== G3P5J3 (Angiotensin 1-10), Gasterosteus aculeatus ==

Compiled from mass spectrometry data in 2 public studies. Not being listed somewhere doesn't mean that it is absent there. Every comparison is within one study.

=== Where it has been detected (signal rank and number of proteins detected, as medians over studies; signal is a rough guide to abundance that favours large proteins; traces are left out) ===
  body cavity fluid (Gasterosteus aculeatus with Schistocephalus solidus): rank 13 of 180 (1 study)
  body cavity fluid: rank 33 of 150 (1 study)
  gill: rank 430 of 1200 (1 study)